Title: Arachis hypogaea Ahy_B08g094091 (Protein disulfide-isomerase)

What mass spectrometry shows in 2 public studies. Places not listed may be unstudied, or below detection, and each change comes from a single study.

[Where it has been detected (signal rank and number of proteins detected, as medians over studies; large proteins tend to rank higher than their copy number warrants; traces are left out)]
- gynophore — no. 660 of 5700 (1 study)
- seed — no. 750 of 3100 (1 study)

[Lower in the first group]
- underground pegs (5 days in soil) vs aerial pegs, in gynophores (pegs) of field-grown peanut cultivar Huayu 25: 1.5-fold (n=3)